**Plasmodium falciparum Asparagine-rich protein (PF3D7_1455700)**

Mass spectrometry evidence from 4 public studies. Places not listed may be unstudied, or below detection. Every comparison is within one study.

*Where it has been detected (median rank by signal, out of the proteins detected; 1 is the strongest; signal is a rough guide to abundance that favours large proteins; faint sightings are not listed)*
* gametocytes  no. 1600 of 4300 (1 study)
* cultured cells  no. 2600 of 3900 (2 studies, 2500 to 2700)
* asexual blood stage (Plasmodium falciparum with Homo sapiens)  no. 4000 of 5900 (1 study)

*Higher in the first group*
* GID2 knockout vs wild type [Plasmodium falciparum parasites in cultured human red blood cells, whole cell lysate]: 2× (n=5)

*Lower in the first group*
* DPL deletion vs wild type, day 6 [Plasmodium falciparum IGP2 gametocytes in cultured human red blood cells]: 1.5× (n=4)

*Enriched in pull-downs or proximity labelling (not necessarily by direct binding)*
* rapalog-induced miniTurbo recruitment to PfVAP vs no rapalog [streptavidin pull-downs from Plasmodium falciparum 3D7 blood-stage parasites expressing 2xFKBP-PfVAP and FRB-miniTurbo]: 2.2× (n=3)